Plasmodium falciparum PF3D7_0213000 Uncharacterized protein

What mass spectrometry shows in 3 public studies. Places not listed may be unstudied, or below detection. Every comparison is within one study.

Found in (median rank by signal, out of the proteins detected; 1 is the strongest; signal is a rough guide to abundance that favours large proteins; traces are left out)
* gametocytes  rank 1300 of 4300 (1 study)
* stage V gametocytes  rank 1100 of 2300 (1 study)
* cultured cells  rank 1900 of 3900 (2 studies, 1400 to 2500)